## MIER3, Mesoderm induction early response protein 3, Homo sapiens

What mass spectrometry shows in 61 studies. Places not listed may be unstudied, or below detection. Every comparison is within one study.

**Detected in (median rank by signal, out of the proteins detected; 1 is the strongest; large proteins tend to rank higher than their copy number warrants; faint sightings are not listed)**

- GP2d cells: no. 3500 of 6700 (1 study)
- prostate cancer cells: no. 4500 of 9600 (1 study)
- SCaBER cells: no. 3600 of 5400 (1 study)
- Mast97 cells: no. 4800 of 8700 (1 study)
- colon organoids: no. 4300 of 6800 (1 study)
- Flp-In T-REx 293 cells: no. 4900 of 8300 (1 study)
- MAST109 cells: no. 5000 of 8700 (1 study)
- SH-SY5Y cells: no. 4900 of 8100 (4 studies, 4200 to 6200)
- NALM-6 cells: no. 5000 of 8100 (1 study)
- NB1 cells: no. 4600 of 6700 (1 study)
- HFFF-TERT fibroblasts (Homo sapiens with Human betaherpesvirus 5): no. 5000 of 7800 (1 study)
- LM2 cells: no. 4800 of 7100 (1 study)
- MCF7 and T47D cells: no. 4900 of 7400 (1 study)
- HEK293 Flp-In cells: no. 5300 of 8400 (1 study)
- KBM-7 cells: no. 5100 of 7500 (1 study)
- Jurkat cells: no. 5300 of 8100 (2 studies, 4800 to 5700)
- BE(2)-C cells: no. 5100 of 7400 (1 study)
- KCNR cells: no. 5600 of 8700 (1 study)
- HEK293T cells: no. 5400 of 7900 (4 studies, 3600 to 6800)
- HEK293 cells: no. 5700 of 8700 (3 studies, 3900 to 7300)
- embryoid bodies: no. 6000 of 8900 (1 study)
- embryonic stem cells: no. 6200 of 8900 (1 study)
- lymphoma cell lines: no. 6300 of 9100 (1 study)
- HCT116 cells: no. 6500 of 9300 (2 studies, 5500 to 7400)
- Merkel cell carcinoma xenograft tumor (Homo sapiens with Mus musculus): no. 7100 of 11000 (1 study)

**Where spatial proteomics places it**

- nucleus: NCI-H1568 cells, NCI-H1975 cells, NCI-H2009 cells, NCI-H727 cells
- nucleosol: HCC827 cells, MCF7 cells, NCI-H322 cells

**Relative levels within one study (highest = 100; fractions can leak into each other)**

- MDA-MB-453 cells 100, SUM185PE cells 79, BT-549 cells 66, MDA-MB-231 cells 59, down to HCC1937 cells 49
- COG-LL-355h cells 100, COG-LL-394h cells 98, HAL-01 cells 91, PF-382 cells 86, down to CCRF-SB cells 24

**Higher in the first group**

- human A375 melanoma cells | CR-1-31-B (10 nM, 36 h) vs DMSO | 2.4x (n=4)
- primary B cells isolated from human peripheral blood and cultured | EBV infection (2 days) vs uninfected | 1.3x (n=3)
- human HEK293T cells | MLN4924 (2 µM, 24 h) vs DMSO | 2.4x (n=3)
- human HEK293T cells | MG132 vs DMSO in complete medium | 1.9x (n=4)
- human HEK293T cells | MLN4924 vs DMSO in complete medium | 2.2x (n=4)
- human HEK293T cells | MG132 vs DMSO in cysteine-free medium | 1.5x (n=4)
- human HEK293T cells | MLN4924 vs DMSO in cysteine-free medium | 1.7x (n=4)
- human HFFF-TERT fibroblasts | MG132 (from 2 h after infection) vs no MG132, in vaccinia virus infection at 12 h | 1.3x (n=3)
- human HL-60 acute myeloid leukemia cells | venetoclax-azacitidine resistant subline vs parental | quantified only in resistant (n=4)
- H9 human embryonic stem cells differentiating into induced neurons by NGN2 induction | day 1 vs day 0 of neuronal differentiation | 2.2x (n=2)
- H9 human embryonic stem cells differentiating into induced neurons by NGN2 induction | day 2 vs day 0 of neuronal differentiation | 2.3x (n=2)
- H9 human embryonic stem cells differentiating into induced neurons by NGN2 induction | day 4 vs day 0 of neuronal differentiation | 2.3x (n=2)
- H9 human embryonic stem cells differentiating into induced neurons by NGN2 induction | day 6 vs day 0 of neuronal differentiation | 2x (n=2); this study has 3 more such comparisons
- human KOLF2.1J iPSCs differentiated into neurons in culture | day 3 of neuronal differentiation vs undifferentiated iPSCs | 1.7x (n=5)
- human MCF-7 breast cancer cells FACS-sorted from 3D spheroids | co-culture with neural progenitor cells vs spheroids alone | 1.4x (n=4)
- human NCI-H660 cells | compound T (48 h) vs DMSO | 1.6x (n=3)
- human OCI-Ly8 diffuse large B cell lymphoma cells | DOT1L inhibitor plus EZH2 inhibitor vs DMSO | 1.5x (n=4)
- human PaTu-8902 pancreatic cancer cells | 5 uM brequinar (7 days) vs DMSO | 1.4x (n=3)
- human VCaP prostate cancer cells after 2 days in hormone-deprived medium | 1 nM R1881 for 14 h vs DMSO | 1.7x (n=3)
- human VCaP prostate cancer cells after 2 days in hormone-deprived medium | 1 nM R1881 for 28 h vs DMSO | 1.6x (n=3)

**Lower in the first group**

- human A431 epidermoid carcinoma cells | gefitinib (48 h) vs untreated, both with control siRNA | 1.4x (n=3)
- cultured human cells (FamC set) | Torin vs DMSO | 1.3x (n=4)
- proliferative early-passage human IMR90 lung fibroblasts | serum starvation (0.01% FBS, 1 day) vs complete medium | quantified only in untreated (n=3)
- human KOLF2.1J iPSCs differentiated into neurons in culture | day 7 of neuronal differentiation vs undifferentiated iPSCs | 2.8x (n=5)
- human Ff-I01 iPSCs differentiated into hepatocyte-like cells in 2D culture | day 21 of differentiation vs day 0 iPSCs | 1.9x (n=3)
- immortalized human KM155C25 skeletal muscle satellite cells | differentiation day 3 (72 h) vs proliferating myoblasts (day -1) | 1.3x (n=3)
- immortalized human KM155C25 skeletal muscle satellite cells | differentiation day 4 (96 h) vs proliferating myoblasts (day -1) | 1.4x (n=3)
- human MDA-MB-231 breast cancer cells | palbociclib (7 days) vs DMSO, in serum-containing medium | 1.8x (n=2)
- human MDA-MB-231 breast cancer cells | palbociclib (7 days) vs DMSO, serum-free medium for the last 24 h | 1.7x (n=3)
- human PANC-1 pancreatic cancer cells | RMC-7977 (168 h) vs DMSO | 1.7x (n=3)
- human pancreatic ductal adenocarcinoma cells | JWJ-01-306 (3 days) vs DMSO | 2.2x (n=3)
- human PC3 prostate cancer cells vs human RWPE-1 benign prostate epithelial cells | PC3 prostate cancer cells vs benign RWPE-1 cells, both in MEM | quantified only in RWPE-1 MEM (n=3)
- human ReNcell neural stem cells differentiated into neurons | day 3 vs day 0 of neuronal induction, 2D culture | 1.6x (n=2)
- human ReNcell neural stem cells differentiated into neurons | day 8 vs day 0 of neuronal induction, 2D culture | 1.9x (n=2)
- human ReNcell neural stem cells differentiated into neurons | day 18 vs day 0 of neuronal induction, 2D culture | 2.3x (n=2)
- human SH-SY5Y neuroblastoma cells | differentiated vs undifferentiated, wild type | 2.7x (n=3)

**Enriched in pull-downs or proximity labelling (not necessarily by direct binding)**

- anti-FLAG pull-downs from human HAP1 cells | HDAC1-FLAG pull-down vs control pull-down | quantified only in HDAC1-FLAG (n=3)
- streptavidin pull-downs from human HEK293T cells transiently expressing BirA* fusion proteins | HDAC1-BirA* pull-down vs BirA*-NLS | 6.1x (n=3)

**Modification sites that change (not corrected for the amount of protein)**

- S52 phosphorylation (Q7Z3K6): human pancreatic ductal adenocarcinoma cells | copanlisib plus subasumstat (24 h) vs vehicle control (24 h) | 1.6x lower (n=3)
- S52 and/or S53 phosphorylation (Q7Z3K6): human Jurkat T cells | activation for 6 h vs unstimulated | 2.1x lower (n=3)
- S52 and/or S53 phosphorylation (Q7Z3K6): human OVCAR5 ovarian cancer cells | cisplatin for 24 h vs untreated, V5-CT45 cells | 1.5x higher (n=4)
- T163 and/or S168 phosphorylation (Q7Z3K6): human PANC-1 pancreatic carcinoma cells | vvDD-IL2 vaccinia virus infection vs mock | 1.7x higher (n=4)